# Homer1 (Homer protein homolog 1) in Mus musculus

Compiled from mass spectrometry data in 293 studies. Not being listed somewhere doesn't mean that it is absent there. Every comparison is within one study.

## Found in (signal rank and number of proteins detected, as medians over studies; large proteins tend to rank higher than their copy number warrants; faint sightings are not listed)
- primary neurons	#310 of 9200 (1 study)
- prefrontal cortex	#360 of 5600 (4 studies, 260 to 750)
- motor cortex	#280 of 2100 (1 study)
- cortex	#350 of 2500 (5 studies, 150 to 4500)
- cerebral cortex	#500 of 4500 (15 studies, middle half 360 to 640)
- striatum	#530 of 4700 (11 studies, middle half 370 to 670)
- frontal cortex	#580 of 5400 (2 studies, 470 to 690)
- hippocampus	#620 of 4100 (45 studies, middle half 460 to 920)
- brain	#680 of 4700 (46 studies, middle half 500 to 920)
- medial prefrontal cortex	#500 of 2400 (1 study)
- muscle	#700 of 3500 (1 study)
- rectus femoris muscle	#630 of 2700 (1 study)
- cortical neurons	#910 of 5500 (7 studies, 610 to 3700)
- hippocampal graft (Homo sapiens with Mus musculus)	#1100 of 7600 (1 study)
- olfactory bulb	#820 of 3600 (3 studies, 770 to 1900)
- thalamus	#1000 of 5200 (2 studies)
- mixed forebrain culture	#860 of 3300 (1 study)
- caudate putamen	#570 of 1500 (1 study)
- dentate gyrus	#970 of 3800 (2 studies, 950 to 1000)
- hippocampal neurons	#1400 of 7300 (2 studies, 1100 to 1700)
- nucleus accumbens	#690 of 1700 (4 studies, 380 to 1000)
- quadriceps muscle	#970 of 3100 (3 studies, 960 to 1200)
- hippocampal CA pyramidal cell layer	#1100 of 3800 (1 study)
- corpus callosum	#1300 of 5100 (2 studies, 540 to 2000)
- gastrocnemius muscle	#1100 of 3800 (4 studies, 980 to 1300)
- diaphragm	#1500 of 6100 (1 study)
- skeletal muscle	#1200 of 3600 (13 studies, middle half 950 to 1500)
- muscle-tendon junction	#1200 of 3400 (1 study)
- soleus muscle	#1400 of 4800 (5 studies, 1100 to 2200)
- heart left ventricle	#1500 of 5000 (3 studies, 1300 to 2000)
- hypothalamus	#1700 of 6200 (6 studies, 1400 to 2300)
- cortico-hippocampal neurons	#1400 of 3800 (1 study)
- cardiomyocytes	#1700 of 5800 (2 studies, 1200 to 2300)
- muscle stem cells	#1900 of 6900 (1 study)
- tibialis anterior muscle	#1200 of 2500 (2 studies, 1100 to 1300)
- midbrain	#1800 of 5100 (1 study)
- cultured hippocampal neurons	#1800 of 4400 (1 study)
- forebrain excitatory neurons	#1800 of 4700 (1 study)
- hippocampal slice culture	#1200 of 1800 (1 study)
- dentate gyrus granule cell layer	#1700 of 3700 (1 study)
- B cells	#2700 of 7500 (1 study)
- heart	#2100 of 4500 (20 studies, middle half 1600 to 2300)
- cerebral microvessels	#1500 of 2300 (1 study)
- right ventricle	#2300 of 4900 (3 studies, 2000 to 2600)
- brainstem	#2300 of 5000 (2 studies, 2100 to 2500)
- cerebellum	#2600 of 6000 (7 studies, 1300 to 3000)
- left atrium	#2400 of 5300 (2 studies, 1600 to 3100)
- ventral tegmental area	#1900 of 3200 (1 study)
- right atrium	#2500 of 5500 (2 studies, 1800 to 3200)
- RAW264.7 cells	#1800 of 2800 (1 study)
- forebrain	#2300 of 4700 (2 studies, 720 to 4000)
- left ventricle	#2400 of 4900 (4 studies, 2000 to 3100)
- neural retina	#2700 of 6200 (2 studies)
- brain endothelial cells	#3000 of 7200 (1 study)
- heart infarct border zone	#2000 of 2900 (1 study)
- embryonic cerebral cortex	#2900 of 6200 (2 studies, 2800 to 3100)
- tendon	#2300 of 3600 (1 study)
- cortical neurons (Mus musculus with West Nile virus)	#2700 of 4800 (1 study)
- neocortex	#2800 of 5100 (1 study)
- epididymal white adipose tissue	#2700 of 4800 (1 study)
- kidney	#3800 of 8200 (3 studies, 3000 to 4700)
- cortical cultures	#2700 of 4200 (1 study)
- glomeruli	#4200 of 9700 (1 study)
- pancreatic epithelial cells	#3100 of 5400 (1 study)
- retina	#3000 of 4800 (5 studies, 2700 to 3400)
- spinal cord stem cell cultures	#3100 of 4900 (1 study)
- Ba/F3 cells	#3200 of 4900 (1 study)
- somites	#4100 of 7500 (1 study)
- neural progenitor cells	#3800 of 6300 (1 study)
- hepatocytes	#3500 of 5300 (2 studies, 2400 to 4500)
- anterior presomitic mesoderm	#4300 of 7500 (1 study)
- spermatocytes	#4200 of 7000 (1 study)
- liver	#4300 of 7000 (13 studies, middle half 3300 to 4600)
- peritoneal macrophages	#4300 of 6800 (1 study)
- mammary xenograft tumor (Homo sapiens with Mus musculus)	#4800 of 8300 (1 study)
- posterior presomitic mesoderm	#4500 of 7400 (1 study)
- kidney glomerulus	#5000 of 8800 (1 study)
- neuroblastoma tumor	#4800 of 8200 (2 studies, 3700 to 5900)
- IMG microglial cells	#4800 of 8100 (1 study)
- CD8+ T cells	#4700 of 7800 (2 studies, 4500 to 4900)
- BV-2 cells	#4900 of 8100 (1 study)
- embryonic fibroblasts	#5200 of 8900 (2 studies, 4200 to 6200)
- cardiac outflow tract	#4400 of 6200 (1 study)
- intestine	#4900 of 7800 (2 studies, 4600 to 5300)
- spermatogonia	#4900 of 7300 (1 study)
- MIN6 cells	#5500 of 8300 (1 study)
- thoracic aorta	#5500 of 7900 (1 study)
- fibroblasts	#5500 of 7900 (1 study)
- blood progenitor cells	#5700 of 8300 (1 study)
- testis	#6200 of 9600 (2 studies, 5800 to 6600)

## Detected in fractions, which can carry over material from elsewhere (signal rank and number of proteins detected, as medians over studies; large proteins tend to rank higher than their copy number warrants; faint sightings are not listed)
- striatum synaptosomes, synaptosomes	#160 of 2500 (1 study)
- cerebral cortex, synaptosomes	#340 of 6400 (2 studies, 310 to 370)
- brain, synaptosomes	#190 of 1800 (1 study)
- striatum, synaptic membranes	#240 of 2400 (1 study)
- striatum, synaptosomes	#340 of 4300 (2 studies, 130 to 540)
- cerebral cortex, synaptoneurosomes	#400 of 5500 (2 studies, 220 to 580)
- brain, synaptoneurosomes	#370 of 4300 (1 study)
- hippocampus, P2 membrane fraction	#320 of 2900 (1 study)
- hippocampus, synaptosomes	#390 of 3900 (6 studies, 280 to 430)
- brain, synaptic vesicles	#350 of 3100 (1 study)
- hippocampus, FACS-sorted mossy fiber synaptosomes	#310 of 2400 (1 study)
- forebrain, integral membranes	#290 of 1900 (1 study)
- cerebral cortex, synaptic fraction	#280 of 1700 (1 study)
- frontal cortex, synaptosomes	#360 of 2800 (1 study)
- synaptosomes	#330 of 2300 (2 studies, 300 to 360)
- prefrontal cortex, synaptic membranes	#460 of 3100 (1 study)
- brain, membranes	#550 of 3900 (3 studies, 470 to 710)
- cerebral cortex, cytosol	#820 of 8200 (1 study)
- hippocampus, synaptic membranes	#500 of 2900 (1 study)
- brain, mitochondria	#510 of 2700 (2 studies, 390 to 630)
- cortical neuron neurites, neurites	#730 of 4500 (1 study)
- cortical neuron soma, soma	#930 of 5800 (1 study)
- hippocampus, cytosol	#1100 of 7800 (1 study)
- spinal cord, insoluble fraction	#920 of 3800 (1 study)
- inferior colliculus, synaptosome-enriched P2 fraction	#1400 of 4700 (1 study)
- kidney, nuclear extract	#1900 of 7200 (1 study)

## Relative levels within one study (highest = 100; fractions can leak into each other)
- brain 100, liver 9, kidney 6
- cerebral cortex 100, hippocampus 86, cerebellum 26
- brain 100, liver 29, kidney 21
- brain 100, skeletal muscle 47, heart 23, kidney 5, down to bone marrow 3
- dorsal spinal cord 100, dorsal root ganglion 33, sciatic nerve 33
- frontal cortex 100, hippocampus 71, striatum 48, olfactory bulb 47, down to cerebellum 15

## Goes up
- activated vs naive [primary B cells from mouse lymph nodes]: quantified only in Activated control (n=3)
- Compound 27 Elovl1 inhibitor (7 days) vs vehicle [membrane fraction of bone marrow cells from INR leukemic mice co-cultured with bone marrow endothelial cells]: 1.6× (n=3)
- 4 weeks vs 1 week of age [brain of C57BL/6J mice]: 3.1× (n=9)
- CD3/CD28 stimulation for 48 h vs not stimulated, Foxk1 knockout [CD8+ T cells from wild-type mice]: 2.1× (n=4)
- 6-AN/Cys@ZIF-8 (24 h) vs untreated [mouse Hepa1-6 hepatoma cells]: 1.7× (n=4)
- hepatocyte Tsc1 knockout with RagA GTP vs wild type [livers of adult female mice after 24 h fasting]: 1.3× (n=4)
- APP NL-G-F knock-in vs wild type, 12 months old [CD11b-positive microglia isolated from cerebrum of mice]: 3.1× (n=3)
- E15.5 vs E14 [neocortex lysate of CD-1 mice]: 2.2× (n=3)
- P0 vs E17 [neocortex lysate of CD-1 mice]: 1.8× (n=3)

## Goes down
- TLR9 ligand added vs none, in wild-type B cells stimulated with anti-IgM and anti-CD40 [splenic CD23+ B cells from mice, purified and stimulated in vitro]: 1.3× (n=4)
- TLR9 ligand added vs none, in Rock1 knockout B cells stimulated with anti-IgM and anti-CD40 [splenic CD23+ B cells from mice, purified and stimulated in vitro]: 1.5× (n=4)
- adenine-induced chronic kidney disease vs control diet, both vehicle-treated [tibial bone marrow of adult male C57BL/6JCrl mice]: 1.9× (n=5)
- CYLD-deficient vs wild-type, day 4 of reprogramming [mouse embryonic fibroblasts and early iPSC colonies during reprogramming with Yamanaka factors]: 2.4× (n=3)
- wild-type LSD1 rescue vs Lsd1 knockout [mouse CCE embryonic stem cells]: 1.6× (n=4)
- COX10 knockout vs wild type [gastrocnemius muscle of adult male mice]: 2.1× (n=3)
- heterozygous Chchd10 mutant knock-in vs wild type [heart tissue of mice]: 1.3× (n=4)
- cardiac-specific Cox10 knockout vs wild type [heart of young mice]: 1.3× (n=5)
- 4 weeks vs 1 week of age [kidney of C57BL/6J mice]: 2.1× (n=10)
- Slc6a6 (TauT) knockout vs wild type [Lin-negative leukemia stem cells sorted from spleens of leukemic mice]: 3× (n=5)
- 24 h 2D culture of primary hepatocytes vs whole liver [primary hepatocytes isolated from liver of adult male C57BL/6NTac mice and 2D-cultured vs liver of adult male C57BL/6NTac mice]: 1.9× (n=8)
- p300/CBP double knockout (day 5) vs wild type [tibialis anterior skeletal muscle of adult mice]: 1.3× (n=3)
- R6/2 vs non-carrier, both with astrocyte-targeted ZFP [striatum of mice]: 3.3× (n=3)

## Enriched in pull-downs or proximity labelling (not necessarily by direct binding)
- TH-Cre;Rosa26-TurboID biotinylated-protein pull-down vs wild-type without TurboID [streptavidin pull-downs from brainstem of adult mice]: quantified only in TurboID mice (n=3)
- Homer1 turboID vs cytosolic turboID [streptavidin pull-downs of biotinylated proteins from mouse cortical neurons]: 74× (n=2)
- PSD95 turboID vs no turboID [streptavidin pull-downs of biotinylated proteins from mouse cortical neurons]: 3.5× (n=2)
- PSD95 BioID pull-down vs luciferase BioID control [BioID streptavidin pull-downs from cultured mouse cortical neurons]: 2.3× (n=3)
- LysoTag lysosome IP vs mock IP, VPS35 D620N [anti-HA pull-downs from immortalized mouse embryonic fibroblasts]: 16× (n=6)
- LysoTag lysosome IP vs mock IP [anti-HA pull-downs from homozygous VPS35 D620N knock-in mouse embryonic fibroblasts]: 4.9× (n=6)
- PSD95-TurboID in stratum oriens vs control TurboID [biotinylated proteins captured from hippocampal CA1 of mice]: 2.4× (n=4)
- PSD95-TurboID in stratum radiatum vs control TurboID [biotinylated proteins captured from hippocampal CA1 of mice]: 3.6× (n=4)
- Homer1 intrabody-TurboID vs control TurboID [biotinylated proteins captured from hippocampal CA1 pyramidal neurons of mice]: 55× (n=4)
- PROX1 pull-down vs control IgG [anti-PROX1 and control IgG chromatin pull-downs from crosslinked nuclear extracts of liver of adult C57BL/6N mice]: quantified only in PROX1 (n=4)
- PSD-targeted TurboID vs no TurboID [streptavidin pull-downs from somatosensory cortex of Tlx3-Cre mice (layer 5 IT neurons)]: 5.5× (n=2)
- PSD-targeted TurboID vs no TurboID [streptavidin pull-downs from somatosensory cortex of Sim1-Cre mice (layer 5 PT neurons)]: 6.3× (n=2)
- APEX2 labeling vs APEX2-negative control [streptavidin pull-downs from ventral midbrain of adult mice with APEX2 expressed in dopaminergic neurons]: quantified only in VM APEX2 (n=4)

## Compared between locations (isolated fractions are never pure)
- brain capillary fraction vs whole brain lysate [Mus musculus]: 3.6× lower (n=4)
- isolated brain endothelial cells vs full brain tissue [Mus musculus]: 6.4× lower (n=4)
- cerebellum vs hippocampus, males [Mus musculus synaptic membranes]: 6.8× lower (n=4)
- cerebellum vs frontal cortex [Mus musculus]: 6.8× lower (n=8)
- dentate gyrus granule cells vs CA pyramidal cells [Mus musculus]: 2× lower (n=2)
- dorsal spinal cord vs dorsal root ganglia [Mus musculus]: 3× higher (n=6)
- kidney vs brain [Mus musculus]: 17× lower (n=2)
- kidney vs brain [Mus musculus]: 4.9× lower (n=2)
- left atrium vs left ventricle [heart tissue of mice]: 1.6× higher (n=3)
- liver vs brain [Mus musculus]: 11× lower (n=2)
- liver vs brain [Mus musculus]: 3.5× lower (n=2)
- lung vs liver, ZT7 [Mus musculus nuclear extract]: 1.8× lower (n=3)
- nucleus vs cytosol [mouse neural stem cells]: 1.6× lower (n=4)
- tendon vs muscle-tendon junction [soleus muscle of mice, dissected into parts]: 3.5× lower (n=4)

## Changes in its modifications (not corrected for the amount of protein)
- S298 phosphorylation (Q9Z2Y3): TrkC D240A;D242A knock-in vs wild type [cortex of 4-6 week-old mice]: 1.4× lower (n=4)
- S298 phosphorylation (Q9Z2Y3): pilocarpine-induced status epilepticus vs mock treatment, both 24 h after, diazepam given to both [hippocampus of adult male C57BL/6N mice]: 1.3× higher (n=4)